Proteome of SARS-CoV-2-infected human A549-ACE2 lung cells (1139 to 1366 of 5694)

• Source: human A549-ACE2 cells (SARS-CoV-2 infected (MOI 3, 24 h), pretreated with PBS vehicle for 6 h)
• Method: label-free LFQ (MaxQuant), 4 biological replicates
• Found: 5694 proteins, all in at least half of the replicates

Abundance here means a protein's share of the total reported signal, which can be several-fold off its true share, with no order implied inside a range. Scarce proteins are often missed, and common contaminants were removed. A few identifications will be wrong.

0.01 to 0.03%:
• ORF7a protein (7a) from Severe acute respiratory syndrome coronavirus 2
• Protein AATF (AATF)
• ATP-binding cassette sub-family B member 6 (ABCB6)
• ATP-binding cassette sub-family F member 2 (ABCF2)
• Angiotensin-converting enzyme 2 (ACE2)
• Apoptotic chromatin condensation inducer in the nucleus (ACIN1)
• Cytoplasmic aconitate hydratase (ACO1)
• Aconitate hydratase, mitochondrial (ACO2)
• Cytosolic acyl coenzyme A thioester hydrolase (ACOT7)
• Double-stranded RNA-specific adenosine deaminase (ADAR)
• Adenylosuccinate lyase (ADSL)
• Adenylosuccinate synthetase isozyme 2 (ADSS2)
• AH receptor-interacting protein (AIP)
• Adenylate kinase 4, mitochondrial (AK4)
• Aldehyde dehydrogenase family 3 member A2 (ALDH3A2)
• Ankyrin repeat and LEM domain-containing protein 2 (ANKLE2)
• Annexin A6 (ANXA6)
• Annexin A7 (ANXA7)
• AP-1 complex subunit mu-1 (AP1M1)
• Apoptosis inhibitor 5 (API5)
• Amyloid-beta precursor protein (APP)
• ADP-ribosylation factor GTPase-activating protein 1 (ARFGAP1)
• PRA1 family protein 3 (ARL6IP5)
• Asparagine synthetase [glutamine-hydrolyzing] (ASNS)
• Sodium/potassium-transporting ATPase subunit beta-1 (ATP1B1)
• ATPase inhibitor, mitochondrial (ATP5IF1)
• ATP synthase peripheral stalk subunit d, mitochondrial (ATP5PD)
• Lipid droplet-regulating VLDL assembly factor AUP1 (AUP1)
• BAG family molecular chaperone regulator 2 (BAG2)
• Large proline-rich protein BAG6 (BAG6)
• Bcl-2-like protein 2 (BCL2L2)
• BH3-interacting domain death agonist (BID)
• Carbonyl reductase [NADPH] 3 (CBR3)
• Chromobox protein homolog 5 (CBX5)
• CD2 antigen cytoplasmic tail-binding protein 2 (CD2BP2)
• Serine/threonine-protein kinase MRCK alpha (CDC42BPA)
• Phosphatidate cytidylyltransferase 2 (CDS2)
• Chromodomain-helicase-DNA-binding protein 4 (CHD4)
• Protein cholesin (CHLSN)
• Charged multivesicular body protein 4a (CHMP4A)
• Anamorsin (CIAPIN1)
• Cytoskeleton-associated protein 5 (CKAP5)
• CCHC-type zinc finger nucleic acid binding protein (CNBP)
• Conserved oligomeric Golgi complex subunit 4 (COG4)
• Coatomer subunit gamma-1 (COPG1)
• COP9 signalosome complex subunit 3 (COPS3)
• Cytochrome c oxidase copper chaperone (COX17)
• Cytochrome c oxidase assembly protein COX20, mitochondrial (COX20)
• Serine/threonine-protein phosphatase CPPED1 (CPPED1)
• Adapter molecule crk (CRK)
• Very large A-kinase anchor protein (CRYBG3)
• C-terminal-binding protein 2 (CTBP2)
• Drebrin-like protein (DBNL)
• Dynactin subunit 1 (DCTN1)
• ATP-dependent RNA helicase DDX18 (DDX18)
• ATP-dependent RNA helicase DDX24 (DDX24)
• ATP-dependent RNA helicase DDX42 (DDX42)
• Probable ATP-dependent RNA helicase DDX46 (DDX46)
• ATP-dependent RNA helicase DDX54 (DDX54)
• Pre-mRNA-splicing factor ATP-dependent RNA helicase DHX16 (DHX16)
• Distal membrane-arm assembly complex protein 1 (DMAC1)
• Dynamin-1 (DNM1)
• Dynamin-1-like protein (DNM1L)
• DNA (cytosine-5)-methyltransferase 1 (DNMT1)
• D-aminoacyl-tRNA deacylase 1 (DTD1)
• Dual specificity protein phosphatase 3 (DUSP3)
• Eukaryotic translation initiation factor 2A (EIF2A)
• Eukaryotic translation initiation factor 3 subunit J (EIF3J)
• Eukaryotic translation initiation factor 4 gamma 2 (EIF4G2)
• Echinoderm microtubule-associated protein-like 4 (EML4)
• ERO1-like protein alpha (ERO1A)
• Endoplasmic reticulum resident protein 29 (ERP29)
• Extended synaptotagmin-1 (ESYT1)
• Persulfide dioxygenase ETHE1, mitochondrial (ETHE1)
• Exocyst complex component 2 (EXOC2)
• Protein FAM107B (FAM107B)
• NADPH:adrenodoxin oxidoreductase, mitochondrial (FDXR)
• Peptidyl-prolyl cis-trans isomerase FKBP9 (FKBP9)
• RNA-binding protein FXR1 (FXR1)
• H/ACA ribonucleoprotein complex subunit 1 (GAR1)
• 1,4-alpha-glucan-branching enzyme (GBE1)
• PDZ domain-containing protein GIPC1 (GIPC1)
• Glia maturation factor beta (GMFB)
• Guanine nucleotide-binding protein G(i) subunit alpha-2 (GNAI2)
• Glucosamine 6-phosphate N-acetyltransferase (GNPNAT1)
• Glypican-1 (GPC1)
• Glycerol-3-phosphate dehydrogenase, mitochondrial (GPD2)
• Growth factor receptor-bound protein 2 (GRB2)
• Glutathione synthetase (GSS)
• Hydroxyacyl-coenzyme A dehydrogenase, mitochondrial (HADH)
• Histidine--tRNA ligase, cytoplasmic (HARS1)
• Histone acetyltransferase type B catalytic subunit (HAT1)
• Host cell factor 1 (HCFC1)
• Histone deacetylase 7 (HDAC7)
• Heterogeneous nuclear ribonucleoprotein H2 (HNRNPH2)
• Protein Hook homolog 1 (HOOK1)
• Heterochromatin protein 1-binding protein 3 (HP1BP3)
• HCLS1-binding protein 3 (HS1BP3)
• Heat shock factor-binding protein 1 (HSBP1)
• Protein HTATIP2 (HTATIP2)
• Huntingtin-interacting protein K (HYPK)
• Cation-independent mannose-6-phosphate receptor (IGF2R)
• Interferon regulatory factor 2-binding protein 2 (IRF2BP2)
• Integrin alpha-3 (ITGA3)
• Kinesin-like protein KIFC1 (KIFC1)
• Lysosome-associated membrane glycoprotein 2 (LAMP2)
• Glutathione S-transferase LANCL1 (LANCL1)
• Mitochondrial proton/calcium exchanger protein (LETM1)
• Protein LSM14 homolog A (LSM14A)
• U6 snRNA-associated Sm-like protein LSm8 (LSM8)
• Acyl-protein thioesterase 1 (LYPLA1)
• Protein mago nashi homolog (MAGOH/MAGOHB)
• Mitogen-activated protein kinase kinase kinase kinase 3 (MAP4K3)
• E3 ubiquitin-protein ligase Midline-1 (MID1)
• Malectin (MLEC)
• Myelin protein zero-like protein 1 (MPZL1)
• Small ribosomal subunit protein uS2m (MRPS2)
• mRNA turnover protein 4 homolog (MRTO4)
• Cytochrome c oxidase subunit 1 (MT-CO1)
• Microtubule cross-linking factor 1 (MTCL1)
• Exosome RNA helicase MTR4 (MTREX)
• N-alpha-acetyltransferase 15, NatA auxiliary subunit (NAA15)
• N-acetylneuraminate-9-phosphate synthase (NANS)
• RNA cytidine acetyltransferase (NAT10)
• NAD(P)H-hydrate epimerase (NAXE)
• Nck-associated protein 1 (NCKAP1)
• NADH dehydrogenase [ubiquinone] 1 alpha subcomplex subunit 5 (NDUFA5)
• NADH dehydrogenase [ubiquinone] 1 beta subcomplex subunit 11, mitochondrial (NDUFB11)
• NADH dehydrogenase [ubiquinone] iron-sulfur protein 2, mitochondrial (NDUFS2)
• NADH dehydrogenase [ubiquinone] iron-sulfur protein 6, mitochondrial (NDUFS6)
• NADH dehydrogenase [ubiquinone] flavoprotein 1, mitochondrial (NDUFV1)
• Protein NipSnap homolog 2 (NIPSNAP2)
• NF-kappa-B-repressing factor (NKRF)
• Vesicle-fusing ATPase (NSF)
• Cytosolic purine 5'-nucleotidase (NT5C2)
• FMR1-interacting protein NUFIP2 (NUFIP2)
• Nuclear mitotic apparatus protein 1 (NUMA1)
• Nuclear pore complex protein Nup133 (NUP133)
• Centriole and centriolar satellite protein OFD1 (OFD1)
• Polyadenylate-binding protein 4 (PABPC4)
• Protein kinase C and casein kinase substrate in neurons protein 2 (PACSIN2)
• Serine/threonine-protein kinase PAK 2 (PAK2)
• PRKC apoptosis WT1 regulator protein (PAWR)
• Lymphokine-activated killer T-cell-originated protein kinase (PBK)
• Protein-L-isoaspartate(D-aspartate) O-methyltransferase (PCMT1)
• Prenylcysteine oxidase 1 (PCYOX1)
• 28 kDa heat- and acid-stable phosphoprotein (PDAP1)
• Pyruvate dehydrogenase E1 component subunit beta, mitochondrial (PDHB)
• Prefoldin subunit 1 (PFDN1)
• PHD finger-like domain-containing protein 5A (PHF5A)
• Pyridoxine-5'-phosphate oxidase (PNPO)
• Protein phosphatase methylesterase 1 (PPME1)
• Protein phosphatase 1 regulatory subunit 14B (PPP1R14B)
• Serine/threonine-protein phosphatase 5 (PPP5C)
• Protein arginine N-methyltransferase 5 (PRMT5)
• Major prion protein (PRNP)
• Ribose-phosphate pyrophosphokinase 2 (PRPS2)
• 26S proteasome non-ATPase regulatory subunit 5 (PSMD5)
• PSME3-interacting protein (PSME3IP1)
• Geranylgeranyl transferase type-2 subunit alpha (RABGGTA)
• Ran GTPase-activating protein 1 (RANGAP1)
• Reticulocalbin-2 (RCN2)
• Replication factor C subunit 2 (RFC2)
• Rho-related GTP-binding protein RhoG (RHOG)
• Replication protein A 32 kDa subunit (RPA2)
• Ribosomal protein uL24-like (RPL26L1)
• RuvB-like 2 (RUVBL2)
• Spike glycoprotein (S) from Severe acute respiratory syndrome coronavirus 2
• Protein S100-A3 (S100A3)
• Scaffold attachment factor B1 (SAFB)
• Small COPII coat GTPase SAR1B (SAR1B)
• Serine--tRNA ligase, cytoplasmic (SARS1)
• Secretory carrier-associated membrane protein 2 (SCAMP2)
• Protein SCO1 homolog, mitochondrial (SCO1)
• Secernin-1 (SCRN1)
• Protein transport protein Sec23A (SEC23A)
• Protein transport protein Sec61 subunit alpha isoform 1 (SEC61A1)
• Septin-7 (SEPTIN7)
• Serpin B6 (SERPINB6)
• Splicing factor 3A subunit 1 (SF3A1)
• Phosphatidylcholine:ceramide cholinephosphotransferase 2 (SGMS2)
• Tricarboxylate transport protein, mitochondrial (SLC25A1)
• Mitochondrial 2-oxoglutarate/malate carrier protein (SLC25A11)
• Sodium- and chloride-dependent taurine transporter (SLC6A6)
• WD40 repeat-containing protein SMU1 (SMU1)
• Sorting nexin-12 (SNX12)
• Sorting nexin-8 (SNX8)
• C-Jun-amino-terminal kinase-interacting protein 4 (SPAG9)
• Sulfide:quinone oxidoreductase, mitochondrial (SQOR)
• Proto-oncogene tyrosine-protein kinase Src (SRC)
• Sorcin (SRI)
• Signal recognition particle subunit SRP54 (SRP54)
• Signal recognition particle subunit SRP72 (SRP72)
• Serine/arginine-rich splicing factor 5 (SRSF5)
• Serine/arginine-rich splicing factor 6 (SRSF6)
• Translocon-associated protein subunit alpha (SSR1)
• Translational activator of cytochrome c oxidase 1 (TACO1)
• Tax1-binding protein 3 (TAX1BP3)
• FAST kinase domain-containing protein 4 (TBRG4)
• Treacle protein (TCOF1)
• Mitochondrial import inner membrane translocase subunit Tim9 (TIMM9)
• TIP41-like protein (TIPRL)
• Transmembrane protein 43 (TMEM43)
• 182 kDa tankyrase-1-binding protein (TNKS1BP1)
• DNA topoisomerase 1 (TOP1)
• Quinone oxidoreductase PIG3 (TP53I3)
• Tumor protein D52 (TPD52)
• Nucleoprotein TPR (TPR)
• Transformer-2 protein homolog beta (TRA2B)
• Telomerase RNA component interacting RNase (TRIR)
• Transient receptor potential cation channel subfamily M member 4 (TRPM4)
• Elongation factor Ts, mitochondrial (TSFM)
• Thioredoxin domain-containing protein 12 (TXNDC12)
• Ubiquitin-associated protein 2-like (UBAP2L)
• Ubiquitin-conjugating enzyme E2 A (UBE2A)
• Ubiquitin-conjugating enzyme E2 K (UBE2K)
• E3 ubiquitin-protein ligase UBR4 (UBR4)
• UBX domain-containing protein 4 (UBXN4)
• Uridine-cytidine kinase 2 (UCK2)
• Uridine 5'-monophosphate synthase (UMPS)
• Cytochrome b-c1 complex subunit 9 (UQCR10)
• General vesicular transport factor p115 (USO1)
• Vacuolar protein sorting-associated protein 16 homolog (VPS16)
• WW domain-binding protein 11 (WBP11)
• WD repeat-containing protein 43 (WDR43)
• Methylosome protein WDR77 (WDR77)
• Zinc finger CCCH-type antiviral protein 1 (ZC3HAV1)
• Protein ZNRD2 (ZNRD2)